Title: Long-chain acyl-CoA thioester hydrolase (PP_5331), Pseudomonas putida

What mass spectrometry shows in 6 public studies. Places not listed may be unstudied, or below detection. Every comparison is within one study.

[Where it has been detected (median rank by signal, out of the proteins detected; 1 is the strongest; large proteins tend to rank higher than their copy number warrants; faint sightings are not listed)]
  cultured cells — no. 1100 of 2000 (5 studies, 1000 to 1400)

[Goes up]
  cells of engineered Pseudomonas putida KT2440 strains; evolved strain LSM1 vs parental strain JE3692, both in high sugar mixture medium: 3.5x (n=4)

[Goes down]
  Pseudomonas putida KT2440 strain HGL0638 cultured in M9 glucose medium; isoprenol vs no isoprenol: 1.7x (n=3)